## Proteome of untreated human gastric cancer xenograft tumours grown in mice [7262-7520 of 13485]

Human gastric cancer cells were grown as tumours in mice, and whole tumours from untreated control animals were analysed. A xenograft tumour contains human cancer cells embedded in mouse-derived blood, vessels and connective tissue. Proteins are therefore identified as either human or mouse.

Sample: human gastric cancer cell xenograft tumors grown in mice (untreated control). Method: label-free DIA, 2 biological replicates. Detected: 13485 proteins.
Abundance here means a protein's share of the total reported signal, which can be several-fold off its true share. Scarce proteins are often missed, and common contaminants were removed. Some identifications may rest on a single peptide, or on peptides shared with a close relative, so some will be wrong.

7262. Aldh1a3 – Retinaldehyde dehydrogenase 3 [Q9JHW9] from Mus musculus  9.6 ppm
7263. PPP3CC – Serine/threonine-protein phosphatase 2B catalytic subunit gamma isoform [P48454] from Homo sapiens  9.6 ppm
7264. RASSF8 – Ras association domain-containing protein 8 [Q8NHQ8] from Homo sapiens  9.6 ppm
7265. TUT1 – Speckle targeted PIP5K1A-regulated poly(A) polymerase [Q9H6E5] from Homo sapiens  9.6 ppm
7266. MUC16 – Mucin-16 [Q8WXI7] from Homo sapiens  9.6 ppm
7267. Rmdn3 – Regulator of microtubule dynamics protein 3 [Q3UJU9] from Mus musculus  9.6 ppm
7268. RGPD8 – RANBP2-like and GRIP domain-containing protein 8 [O14715] from Homo sapiens  9.6 ppm
7269. ENTR1 – Endosome-associated-trafficking regulator 1 [Q96C92] from Homo sapiens  9.6 ppm
7270. Pgrmc1 – Membrane-associated progesterone receptor component 1 [O55022] from Mus musculus  9.6 ppm
7271. Ndufs6 – NADH dehydrogenase [ubiquinone] iron-sulfur protein 6, mitochondrial [P52503] from Mus musculus  9.6 ppm
7272. SFMBT2 – Scm-like with four MBT domains protein 2 [Q5VUG0] from Homo sapiens  9.6 ppm
7273. Endod1 – Endonuclease domain-containing 1 protein [Q8C522] from Mus musculus  9.6 ppm
7274. Nudt5 – ADP-sugar pyrophosphatase [Q9JKX6] from Mus musculus  9.6 ppm
7275. Tfrc – Transferrin receptor protein 1 [Q62351] from Mus musculus  9.6 ppm
7276. Rcc1 – Regulator of chromosome condensation [Q8VE37] from Mus musculus  9.6 ppm
7277. Helb – DNA helicase B [Q6NVF4] from Mus musculus  9.6 ppm
7278. CAMK4 – Calcium/calmodulin-dependent protein kinase type IV [Q16566] from Homo sapiens  9.5 ppm
7279. Rab4b – Ras-related protein Rab-4B [Q91ZR1] from Mus musculus  9.5 ppm
7280. Jpt2 – Jupiter microtubule associated homolog 2 [Q6PGH2] from Mus musculus  9.5 ppm
7281. Ndrg2 – Protein NDRG2 [Q9QYG0] from Mus musculus  9.5 ppm
7282. SELENOM – Selenoprotein M [Q8WWX9] from Homo sapiens  9.5 ppm
7283. Cox6a1 – Cytochrome c oxidase subunit 6A1, mitochondrial [P43024] from Mus musculus  9.5 ppm
7284. Lipe – Hormone-sensitive lipase [P54310] from Mus musculus  9.5 ppm
7285. Sirt2 – NAD-dependent protein deacetylase sirtuin-2 [Q8VDQ8] from Mus musculus  9.5 ppm
7286. CWC25 – Pre-mRNA-splicing factor CWC25 homolog [Q9NXE8] from Homo sapiens  9.5 ppm
7287. Ccdc22 – Coiled-coil domain-containing protein 22 [Q9JIG7] from Mus musculus  9.5 ppm
7288. Nfatc2 – Nuclear factor of activated T-cells, cytoplasmic 2 [Q60591] from Mus musculus  9.5 ppm
7289. Nfatc1 – Nuclear factor of activated T-cells, cytoplasmic 1 [O88942] from Mus musculus  9.5 ppm
7290. INPP5K – Inositol polyphosphate 5-phosphatase K [Q9BT40] from Homo sapiens  9.5 ppm
7291. IDUA – Alpha-L-iduronidase [P35475] from Homo sapiens  9.5 ppm
7292. Map4k4 – Mitogen-activated protein kinase kinase kinase kinase 4 [P97820] from Mus musculus  9.5 ppm
7293. GPS2 – G protein pathway suppressor 2 [Q13227] from Homo sapiens  9.5 ppm
7294. Cpt2 – Carnitine O-palmitoyltransferase 2, mitochondrial [P52825] from Mus musculus  9.5 ppm
7295. ARAP3 – Arf-GAP with Rho-GAP domain, ANK repeat and PH domain-containing protein 3 [Q8WWN8] from Homo sapiens  9.5 ppm
7296. WDR59 – GATOR2 complex protein WDR59 [Q6PJI9] from Homo sapiens  9.5 ppm
7297. Abcb8 – Mitochondrial potassium channel ATP-binding subunit [Q9CXJ4] from Mus musculus  9.5 ppm
7298. Nmt1 – Glycylpeptide N-tetradecanoyltransferase 1 [O70310] from Mus musculus  9.5 ppm
7299. Nnt – NAD(P) transhydrogenase, mitochondrial [Q61941] from Mus musculus  9.5 ppm
7300. Azi2 – 5-azacytidine-induced protein 2 [Q9QYP6] from Mus musculus  9.5 ppm
7301. Daam1 – Disheveled-associated activator of morphogenesis 1 [Q8BPM0] from Mus musculus  9.5 ppm
7302. NLRC3 – NLR family CARD domain-containing protein 3 [Q7RTR2] from Homo sapiens  9.5 ppm
7303. Icam2 – Intercellular adhesion molecule 2 [P35330] from Mus musculus  9.5 ppm
7304. NCKAP5 – Nck-associated protein 5 [O14513] from Homo sapiens  9.5 ppm
7305. USP34 – Ubiquitin carboxyl-terminal hydrolase 34 [Q70CQ2] from Homo sapiens  9.5 ppm
7306. Afap1 – Actin filament-associated protein 1 [Q80YS6] from Mus musculus  9.5 ppm
7307. VARS2 – Valine--tRNA ligase, mitochondrial [Q5ST30] from Homo sapiens  9.5 ppm
7308. PFKFB3 – 6-phosphofructo-2-kinase/fructose-2,6-bisphosphatase 3 [Q16875] from Homo sapiens  9.5 ppm
7309. AGPAT5 – 1-acyl-sn-glycerol-3-phosphate acyltransferase epsilon [Q9NUQ2] from Homo sapiens  9.5 ppm
7310. Fcgr3 – Low affinity immunoglobulin gamma Fc region receptor III [P08508] from Mus musculus  9.5 ppm
7311. Mgu – Uroporphyrinogen-III synthase [P10746] from Homo sapiens  9.5 ppm
7312. Ppp1r12a – Protein phosphatase 1 regulatory subunit 12A [Q9DBR7] from Mus musculus  9.5 ppm
7313. MOB3A – MOB kinase activator 3A [Q96BX8] from Homo sapiens  9.4 ppm
7314. MARK1 – Serine/threonine-protein kinase MARK1 [Q9P0L2] from Homo sapiens  9.4 ppm
7315. ZNF574 – Zinc finger protein 574 [Q6ZN55] from Homo sapiens  9.4 ppm
7316. Myo1b – Unconventional myosin-Ib [P46735] from Mus musculus  9.4 ppm
7317. VMA12 – Vacuolar ATPase assembly protein VMA12 [Q8N511] from Homo sapiens  9.4 ppm
7318. Syap1 – Synapse-associated protein 1 [Q9D5V6] from Mus musculus  9.4 ppm
7319. Lzic – Protein LZIC [Q8K3C3] from Mus musculus  9.4 ppm
7320. CDKN2A – Tumor suppressor ARF [Q8N726] from Homo sapiens  9.4 ppm
7321. Anapc7 – Anaphase-promoting complex subunit 7 [Q9WVM3] from Mus musculus  9.4 ppm
7322. PWWP2A – PWWP domain-containing protein 2A [Q96N64] from Homo sapiens  9.4 ppm
7323. PASK – PAS domain-containing serine/threonine-protein kinase [Q96RG2] from Homo sapiens  9.4 ppm
7324. PRXL2B – Prostamide/prostaglandin F synthase [Q8TBF2] from Homo sapiens  9.4 ppm
7325. SLC33A1 – Acetyl-coenzyme A transporter 1 [O00400] from Homo sapiens  9.4 ppm
7326. ARHGAP27 – Rho GTPase-activating protein 27 [Q6ZUM4] from Homo sapiens  9.4 ppm
7327. BRAP – BRCA1-associated protein [Q7Z569] from Homo sapiens  9.4 ppm
7328. TFB2M – Dimethyladenosine transferase 2, mitochondrial [Q9H5Q4] from Homo sapiens  9.4 ppm
7329. OASL – 2'-5'-oligoadenylate synthase-like protein [Q15646] from Homo sapiens  9.4 ppm
7330. Uqcrh – Cytochrome b-c1 complex subunit 6, mitochondrial [P99028] from Mus musculus  9.4 ppm
7331. Fmr1 – Fragile X messenger ribonucleoprotein 1 [P35922] from Mus musculus  9.4 ppm
7332. LRRC42 – Leucine-rich repeat-containing protein 42 [Q9Y546] from Homo sapiens  9.4 ppm
7333. HMGXB4 – HMG domain-containing protein 4 [Q9UGU5] from Homo sapiens  9.4 ppm
7334. VAT1L – Synaptic vesicle membrane protein VAT-1 homolog-like [Q9HCJ6] from Homo sapiens  9.4 ppm
7335. CBX4 – E3 SUMO-protein ligase CBX4 [O00257] from Homo sapiens  9.4 ppm
7336. HSF2BP – Heat shock factor 2-binding protein [O75031] from Homo sapiens  9.4 ppm
7337. Bmp2k – BMP-2-inducible protein kinase [Q91Z96] from Mus musculus  9.4 ppm
7338. Ripk1 – Receptor-interacting serine/threonine-protein kinase 1 [Q60855] from Mus musculus  9.4 ppm
7339. ZC3HAV1L – Zinc finger CCCH-type antiviral protein 1-like [Q96H79] from Homo sapiens  9.4 ppm
7340. ZC3H7B – Zinc finger CCCH domain-containing protein 7B [Q9UGR2] from Homo sapiens  9.4 ppm
7341. GARRE1 – Granule associated Rac and RHOG effector protein 1 [O15063] from Homo sapiens  9.4 ppm
7342. PIR – Pirin [O00625] from Homo sapiens  9.4 ppm
7343. Ehbp1l1 – EH domain-binding protein 1-like protein 1 [Q99MS7] from Mus musculus  9.4 ppm
7344. ARHGEF28 – Rho guanine nucleotide exchange factor 28 [Q8N1W1] from Homo sapiens  9.4 ppm
7345. NDOR1 – NADPH-dependent diflavin oxidoreductase 1 [Q9UHB4] from Homo sapiens  9.4 ppm
7346. Septin8 – Septin-8 [Q8CHH9] from Mus musculus  9.3 ppm
7347. P04940 – Ig kappa chain V-VI region NQ2-17.4.1 from Mus musculus  9.3 ppm
7348. SMCR8 – Guanine nucleotide exchange protein SMCR8 [Q8TEV9] from Homo sapiens  9.3 ppm
7349. Gorasp1 – Golgi reassembly-stacking protein 1 [Q91X51] from Mus musculus  9.3 ppm
7350. PTPRS – Receptor-type tyrosine-protein phosphatase S [Q13332] from Homo sapiens  9.3 ppm
7351. Os9 – Protein OS-9 [Q8K2C7] from Mus musculus  9.3 ppm
7352. MIS18BP1 – Mis18-binding protein 1 [Q6P0N0] from Homo sapiens  9.3 ppm
7353. Psmf1 – Proteasome inhibitor PI31 subunit [Q8BHL8] from Mus musculus  9.3 ppm
7354. Zeb2 – Zinc finger E-box-binding homeobox 2 [Q9R0G7] from Mus musculus  9.3 ppm
7355. Pnkp – Bifunctional polynucleotide phosphatase/kinase [Q9JLV6] from Mus musculus  9.3 ppm
7356. RBL1 – Retinoblastoma-like protein 1 [P28749] from Homo sapiens  9.3 ppm
7357. Tmem160 – Transmembrane protein 160 [Q9D938] from Mus musculus  9.3 ppm
7358. Rin3 – Ras and Rab interactor 3 [P59729] from Mus musculus  9.3 ppm
7359. Gpld1 – Phosphatidylinositol-glycan-specific phospholipase D [O70362] from Mus musculus  9.3 ppm
7360. Card11 – Caspase recruitment domain-containing protein 11 [Q8CIS0] from Mus musculus  9.3 ppm
7361. TMBIM1 – Protein lifeguard 3 [Q969X1] from Homo sapiens  9.3 ppm
7362. MTNAP1 – Mitochondrial nucleoid-associated protein 1 [Q9BSJ5] from Homo sapiens  9.3 ppm
7363. KXD1 – KxDL motif-containing protein 1 [Q9BQD3] from Homo sapiens  9.3 ppm
7364. Arhgef40 – Rho guanine nucleotide exchange factor 40 [Q3UPH7] from Mus musculus  9.3 ppm
7365. KLHL11 – Kelch-like protein 11 [Q9NVR0] from Homo sapiens  9.3 ppm
7366. Fgr – Tyrosine-protein kinase Fgr [P14234] from Mus musculus  9.3 ppm
7367. SH3D19 – SH3 domain-containing protein 19 [Q5HYK7] from Homo sapiens  9.3 ppm
7368. TCP11L1 – T-complex protein 11-like protein 1 [Q9NUJ3] from Homo sapiens  9.3 ppm
7369. TSC1 – Hamartin [Q92574] from Homo sapiens  9.3 ppm
7370. AMZ2 – Archaemetzincin-2 [Q86W34] from Homo sapiens  9.3 ppm
7371. FAAP100 – Fanconi anemia core complex-associated protein 100 [Q0VG06] from Homo sapiens  9.3 ppm
7372. Ezr – Ezrin [P26040] from Mus musculus  9.3 ppm
7373. Ankfy1 – Rabankyrin-5 [Q810B6] from Mus musculus  9.2 ppm
7374. Pcnp – PEST proteolytic signal-containing nuclear protein [Q6P8I4] from Mus musculus  9.2 ppm
7375. Ncoa5 – Nuclear receptor coactivator 5 [Q91W39] from Mus musculus  9.2 ppm
7376. BORCS7 – BLOC-1-related complex subunit 7 [Q96B45] from Homo sapiens  9.2 ppm
7377. Arhgef2 – Rho guanine nucleotide exchange factor 2 [Q60875] from Mus musculus  9.2 ppm
7378. Adss2 – Adenylosuccinate synthetase isozyme 2 [P46664] from Mus musculus  9.2 ppm
7379. Shc1 – SHC-transforming protein 1 [P98083] from Mus musculus  9.2 ppm
7380. SP2 – Transcription factor Sp2 [Q02086] from Homo sapiens  9.2 ppm
7381. PEMT – Phosphatidylethanolamine N-methyltransferase [Q9UBM1] from Homo sapiens  9.2 ppm
7382. Cux1 – Homeobox protein cut-like 1 [P53564] from Mus musculus  9.2 ppm
7383. Pgp – Glycerol-3-phosphate phosphatase [Q8CHP8] from Mus musculus  9.2 ppm
7384. SFXN2 – Sideroflexin-2 [Q96NB2] from Homo sapiens  9.2 ppm
7385. Rasa3 – Ras GTPase-activating protein 3 [Q60790] from Mus musculus  9.2 ppm
7386. Golim4 – Golgi integral membrane protein 4 [Q8BXA1] from Mus musculus  9.2 ppm
7387. Ddx3y – ATP-dependent RNA helicase DDX3Y [Q62095] from Mus musculus  9.2 ppm
7388. MAP4K3 – Mitogen-activated protein kinase kinase kinase kinase 3 [Q8IVH8] from Homo sapiens  9.2 ppm
7389. POMK – Protein O-mannose kinase [Q9H5K3] from Homo sapiens  9.2 ppm
7390. C19orf47 – Uncharacterized protein C19orf47 [Q8N9M1] from Homo sapiens  9.2 ppm
7391. RBBP8 – DNA endonuclease RBBP8 [Q99708] from Homo sapiens  9.2 ppm
7392. DDI2 – Protein DDI1 homolog 2 [Q5TDH0] from Homo sapiens  9.2 ppm
7393. SNX14 – Sorting nexin-14 [Q9Y5W7] from Homo sapiens  9.2 ppm
7394. FMN1 – Formin-1 [Q68DA7] from Homo sapiens  9.2 ppm
7395. Mrc2 – C-type mannose receptor 2 [Q64449] from Mus musculus  9.2 ppm
7396. CDC42EP2 – Cdc42 effector protein 2 [O14613] from Homo sapiens  9.2 ppm
7397. OTUB2 – Ubiquitin thioesterase OTUB2 [Q96DC9] from Homo sapiens  9.2 ppm
7398. KIAA0586 – Protein TALPID3 [Q9BVV6] from Homo sapiens  9.2 ppm
7399. FDX2 – Ferredoxin-2, mitochondrial [Q6P4F2] from Homo sapiens  9.2 ppm
7400. ISOC2 – Isochorismatase domain-containing protein 2 [Q96AB3] from Homo sapiens  9.2 ppm
7401. PARD6G – Partitioning defective 6 homolog gamma [Q9BYG4] from Homo sapiens  9.2 ppm
7402. Selenop – Selenoprotein P [P70274] from Mus musculus  9.2 ppm
7403. NTAN1 – Protein N-terminal asparagine amidohydrolase [Q96AB6] from Homo sapiens  9.2 ppm
7404. QSOX1 – Sulfhydryl oxidase 1 [O00391] from Homo sapiens  9.2 ppm
7405. TLK2 – Serine/threonine-protein kinase tousled-like 2 [Q86UE8] from Homo sapiens  9.2 ppm
7406. Pc – Pyruvate carboxylase, mitochondrial [Q05920] from Mus musculus  9.2 ppm
7407. TBC1D2B – TBC1 domain family member 2B [Q9UPU7] from Homo sapiens  9.1 ppm
7408. Slc16a1 – Monocarboxylate transporter 1 [P53986] from Mus musculus  9.1 ppm
7409. Abcd3 – ATP-binding cassette sub-family D member 3 [P55096] from Mus musculus  9.1 ppm
7410. HSP90AA4P – Putative heat shock protein HSP 90-alpha A4 [Q58FG1] from Homo sapiens  9.1 ppm
7411. Rab3il1 – Guanine nucleotide exchange factor for Rab-3A [Q8VDV3] from Mus musculus  9.1 ppm
7412. ZCCHC17 – Zinc finger CCHC domain-containing protein 17 [Q9NP64] from Homo sapiens  9.1 ppm
7413. Atxn2 – Ataxin-2 [O70305] from Mus musculus  9.1 ppm
7414. TRIM14 – Tripartite motif-containing protein 14 [Q14142] from Homo sapiens  9.1 ppm
7415. INTS8 – Integrator complex subunit 8 [Q75QN2] from Homo sapiens  9.1 ppm
7416. Cdc6 – Cell division control protein 6 homolog [O89033] from Mus musculus  9.1 ppm
7417. POP5 – Ribonuclease P/MRP protein subunit POP5 [Q969H6] from Homo sapiens  9.1 ppm
7418. Septin4 – Septin-4 [P28661] from Mus musculus  9.1 ppm
7419. Atxn10 – Ataxin-10 [P28658] from Mus musculus  9.1 ppm
7420. GSTT2/GSTT2B – Glutathione S-transferase theta-2 [P0CG29] from Homo sapiens  9.1 ppm
7421. Dazap1 – DAZ-associated protein 1 [Q9JII5] from Mus musculus  9.1 ppm
7422. PPIL2 – RING-type E3 ubiquitin-protein ligase PPIL2 [Q13356] from Homo sapiens  9.1 ppm
7423. STK38L – Serine/threonine-protein kinase 38-like [Q9Y2H1] from Homo sapiens  9.1 ppm
7424. Akap12 – A-kinase anchor protein 12 [Q9WTQ5] from Mus musculus  9.1 ppm
7425. Pxn – Paxillin [Q8VI36] from Mus musculus  9.1 ppm
7426. Lipa – Lysosomal acid lipase/cholesteryl ester hydrolase [Q9Z0M5] from Mus musculus  9.1 ppm
7427. Ndufb5 – NADH dehydrogenase [ubiquinone] 1 beta subcomplex subunit 5, mitochondrial [Q9CQH3] from Mus musculus  9.1 ppm
7428. Nup93 – Nuclear pore complex protein Nup93 [Q8BJ71] from Mus musculus  9.1 ppm
7429. Trappc10 – Trafficking protein particle complex subunit 10 [Q3TLI0] from Mus musculus  9.1 ppm
7430. YTHDC2 – 3'-5' RNA helicase YTHDC2 [Q9H6S0] from Homo sapiens  9.1 ppm
7431. COX19 – Cytochrome c oxidase assembly protein COX19 [Q49B96] from Homo sapiens  9.1 ppm
7432. Chordc1 – Cysteine and histidine-rich domain-containing protein 1 [Q9D1P4] from Mus musculus  9.1 ppm
7433. PPP1R13B – Apoptosis-stimulating of p53 protein 1 [Q96KQ4] from Homo sapiens  9.1 ppm
7434. FCF1 – rRNA-processing protein FCF1 homolog [Q9Y324] from Homo sapiens  9.1 ppm
7435. Jph2 – Junctophilin-2 [Q9ET78] from Mus musculus  9.1 ppm
7436. PLEKHG4 – Puratrophin-1 [Q58EX7] from Homo sapiens  9.1 ppm
7437. Smc2 – Structural maintenance of chromosomes protein 2 [Q8CG48] from Mus musculus  9.1 ppm
7438. SSH2 – Protein phosphatase Slingshot homolog 2 [Q76I76] from Homo sapiens  9.1 ppm
7439. TMEM63B – Mechanosensitive cation channel TMEM63B [Q5T3F8] from Homo sapiens  9.1 ppm
7440. COMMD6 – COMM domain-containing protein 6 [Q7Z4G1] from Homo sapiens  9.1 ppm
7441. Rpia – Ribose-5-phosphate isomerase [P47968] from Mus musculus  9.1 ppm
7442. DSTYK – Dual serine/threonine and tyrosine protein kinase [Q6XUX3] from Homo sapiens  9 ppm
7443. PMAIP1 – Phorbol-12-myristate-13-acetate-induced protein 1 [Q13794] from Homo sapiens  9 ppm
7444. Mms19 – MMS19 nucleotide excision repair protein homolog [Q9D071] from Mus musculus  9 ppm
7445. AJUBA – LIM domain-containing protein ajuba [Q96IF1] from Homo sapiens  9 ppm
7446. CCNT1 – Cyclin-T1 [O60563] from Homo sapiens  9 ppm
7447. PPP1R35 – Protein phosphatase 1 regulatory subunit 35 [Q8TAP8] from Homo sapiens  9 ppm
7448. FAM241B – Protein FAM241B [Q96D05] from Homo sapiens  9 ppm
7449. CAPN5 – Calpain-5 [O15484] from Homo sapiens  9 ppm
7450. INIP – SOSS complex subunit C [Q9NRY2] from Homo sapiens  9 ppm
7451. ARSA – Arylsulfatase A [P15289] from Homo sapiens  9 ppm
7452. RPRD2 – Regulation of nuclear pre-mRNA domain-containing protein 2 [Q5VT52] from Homo sapiens  9 ppm
7453. ANKAR – Ankyrin and armadillo repeat-containing protein [Q7Z5J8] from Homo sapiens  9 ppm
7454. Tfcp2 – Alpha-globin transcription factor CP2 [Q9ERA0] from Mus musculus  9 ppm
7455. COL13A1 – Collagen alpha-1(XIII) chain [Q5TAT6] from Homo sapiens  9 ppm
7456. Lrch1 – Leucine-rich repeat and calponin homology domain-containing protein 1 [P62046] from Mus musculus  9 ppm
7457. CASKIN2 – Caskin-2 [Q8WXE0] from Homo sapiens  9 ppm
7458. Cfp – Properdin [P11680] from Mus musculus  9 ppm
7459. Mpeg1 – Macrophage-expressed gene 1 protein [A1L314] from Mus musculus  9 ppm
7460. Cetn2 – Centrin-2 [Q9R1K9] from Mus musculus  9 ppm
7461. HSPA2 – Heat shock-related 70 kDa protein 2 [P54652] from Homo sapiens  9 ppm
7462. Rasip1 – Ras-interacting protein 1 [Q3U0S6] from Mus musculus  9 ppm
7463. FILIP1L – Filamin A-interacting protein 1-like [Q4L180] from Homo sapiens  9 ppm
7464. UBAP1 – Ubiquitin-associated protein 1 [Q9NZ09] from Homo sapiens  9 ppm
7465. Lix1l – LIX1-like protein [Q8BQ89] from Mus musculus  9 ppm
7466. SUOX – Sulfite oxidase, mitochondrial [P51687] from Homo sapiens  9 ppm
7467. Cox7a1 – Cytochrome c oxidase subunit 7A1, mitochondrial [P56392] from Mus musculus  9 ppm
7468. Nefm – Neurofilament medium polypeptide [P08553] from Mus musculus  9 ppm
7469. MPLKIP – M-phase-specific PLK1-interacting protein [Q8TAP9] from Homo sapiens  9 ppm
7470. KBTBD2 – Kelch repeat and BTB domain-containing protein 2 [Q8IY47] from Homo sapiens  9 ppm
7471. ZER1 – Protein zer-1 homolog [Q7Z7L7] from Homo sapiens  9 ppm
7472. Fkbp5 – Peptidyl-prolyl cis-trans isomerase FKBP5 [Q64378] from Mus musculus  9 ppm
7473. Sppl2a – Signal peptide peptidase-like 2A [Q9JJF9] from Mus musculus  9 ppm
7474. TRO – Trophinin [Q12816] from Homo sapiens  9 ppm
7475. PHF12 – PHD finger protein 12 [Q96QT6] from Homo sapiens  8.9 ppm
7476. NHSL3 – NHS-like protein 3 [Q9P206] from Homo sapiens  8.9 ppm
7477. Mbd2 – Methyl-CpG-binding domain protein 2 [Q9Z2E1] from Mus musculus  8.9 ppm
7478. Phf11 – PHD finger protein 11 [A6H5X4] from Mus musculus  8.9 ppm
7479. ENG – Endoglin [P17813] from Homo sapiens  8.9 ppm
7480. NAPRT – Nicotinate phosphoribosyltransferase [Q6XQN6] from Homo sapiens  8.9 ppm
7481. MAP3K5 – Mitogen-activated protein kinase kinase kinase 5 [Q99683] from Homo sapiens  8.9 ppm
7482. TRIM24 – Transcription intermediary factor 1-alpha [O15164] from Homo sapiens  8.9 ppm
7483. PAG1 – Phosphoprotein associated with glycosphingolipid-enriched microdomains 1 [Q9NWQ8] from Homo sapiens  8.9 ppm
7484. Impdh2 – Inosine-5'-monophosphate dehydrogenase 2 [P24547] from Mus musculus  8.9 ppm
7485. Dnajc9 – DnaJ homolog subfamily C member 9 [Q91WN1] from Mus musculus  8.9 ppm
7486. Gclm – Glutamate--cysteine ligase regulatory subunit [O09172] from Mus musculus  8.9 ppm
7487. ZNF217 – Zinc finger protein 217 [O75362] from Homo sapiens  8.9 ppm
7488. Arfip2 – Arfaptin-2 [Q8K221] from Mus musculus  8.9 ppm
7489. Pklr – Pyruvate kinase PKLR [P53657] from Mus musculus  8.9 ppm
7490. NABP2 – SOSS complex subunit B1 [Q9BQ15] from Homo sapiens  8.9 ppm
7491. KCNN4 – Intermediate conductance calcium-activated potassium channel protein 4 [O15554] from Homo sapiens  8.9 ppm
7492. MCEE – Methylmalonyl-CoA epimerase, mitochondrial [Q96PE7] from Homo sapiens  8.9 ppm
7493. Ndufa7 – NADH dehydrogenase [ubiquinone] 1 alpha subcomplex subunit 7 [Q9Z1P6] from Mus musculus  8.9 ppm
7494. NPHP4 – Nephrocystin-4 [O75161] from Homo sapiens  8.9 ppm
7495. ATP11B – Phospholipid-transporting ATPase IF [Q9Y2G3] from Homo sapiens  8.9 ppm
7496. EVL – Ena/VASP-like protein [Q9UI08] from Homo sapiens  8.9 ppm
7497. MCAT – Malonyl-CoA-acyl carrier protein transacylase, mitochondrial [Q8IVS2] from Homo sapiens  8.9 ppm
7498. TBC1D8B – TBC1 domain family member 8B [Q0IIM8] from Homo sapiens  8.9 ppm
7499. SLC7A11 – Cystine/glutamate transporter [Q9UPY5] from Homo sapiens  8.9 ppm
7500. TOR2A – Torsin-2A [Q5JU69] from Homo sapiens  8.9 ppm
7501. KDM3A – Lysine-specific demethylase 3A [Q9Y4C1] from Homo sapiens  8.9 ppm
7502. Chl1 – Neural cell adhesion molecule L1-like protein [P70232] from Mus musculus  8.9 ppm
7503. Syne1 – Nesprin-1 [Q6ZWR6] from Mus musculus  8.9 ppm
7504. NOMO1 – BOS complex subunit NOMO1 [Q15155] from Homo sapiens  8.9 ppm
7505. OGFRL1 – Opioid growth factor receptor-like protein 1 [Q5TC84] from Homo sapiens  8.9 ppm
7506. TMEM184C – Transmembrane protein 184C [Q9NVA4] from Homo sapiens  8.9 ppm
7507. Ppp4r1 – Serine/threonine-protein phosphatase 4 regulatory subunit 1 [Q8K2V1] from Mus musculus  8.8 ppm
7508. Vps26c – Vacuolar protein sorting-associated protein 26C [O35075] from Mus musculus  8.8 ppm
7509. WASF2 – Actin-binding protein WASF2 [Q9Y6W5] from Homo sapiens  8.8 ppm
7510. FAM133B – Protein FAM133B [Q5BKY9] from Homo sapiens  8.8 ppm
7511. SETDB1 – Histone-lysine N-methyltransferase SETDB1 [Q15047] from Homo sapiens  8.8 ppm
7512. Cox7b – Cytochrome c oxidase subunit 7B, mitochondrial [P56393] from Mus musculus  8.8 ppm
7513. TRIM2 – Tripartite motif-containing protein 2 [Q9C040] from Homo sapiens  8.8 ppm
7514. KCTD3 – BTB/POZ domain-containing protein KCTD3 [Q9Y597] from Homo sapiens  8.8 ppm
7515. CD99L2 – CD99 antigen-like protein 2 [Q8TCZ2] from Homo sapiens  8.8 ppm
7516. Ncapd3 – Condensin-2 complex subunit D3 [Q6ZQK0] from Mus musculus  8.8 ppm
7517. RAB9B – Ras-related protein Rab-9B [Q9NP90] from Homo sapiens  8.8 ppm
7518. WIPF1 – WAS/WASL-interacting protein family member 1 [O43516] from Homo sapiens  8.8 ppm
7519. Sacm1l – Phosphatidylinositol-3-phosphatase SAC1 [Q9EP69] from Mus musculus  8.8 ppm
7520. Trap1 – Heat shock protein 75 kDa, mitochondrial [Q9CQN1] from Mus musculus  8.8 ppm